# OsJ_17207 Dihydrolipoyl dehydrogenase in Oryza sativa [B9FML1]

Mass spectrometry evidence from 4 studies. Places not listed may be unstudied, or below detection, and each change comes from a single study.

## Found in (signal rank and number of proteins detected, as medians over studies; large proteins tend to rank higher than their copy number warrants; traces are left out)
- leaf | #130 of 7800 (3 studies, 110 to 4200)
- seed | #210 of 6000 (1 study)
- cultured cells | #570 of 1900 (1 study)